Title: SNRPA (U1 small nuclear ribonucleoprotein A) in Equus caballus

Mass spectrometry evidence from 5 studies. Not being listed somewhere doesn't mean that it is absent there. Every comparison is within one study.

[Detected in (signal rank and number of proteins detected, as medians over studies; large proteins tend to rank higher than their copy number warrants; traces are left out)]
endometrium: no. 570 of 2000 (1 study)
articular cartilage: no. 1100 of 3000 (1 study)
superficial digital flexor tendon: no. 1400 of 4600 (1 study)
myofibroblasts: no. 1200 of 3200 (1 study)
common digital extensor tendon: no. 1500 of 3800 (1 study)
deep digital flexor tendon: no. 1600 of 3900 (1 study)
right atrium: no. 2200 of 4800 (1 study)
left atrium: no. 2300 of 4500 (1 study)
right ventricle: no. 2400 of 4600 (1 study)
left ventricle: no. 2500 of 4500 (1 study)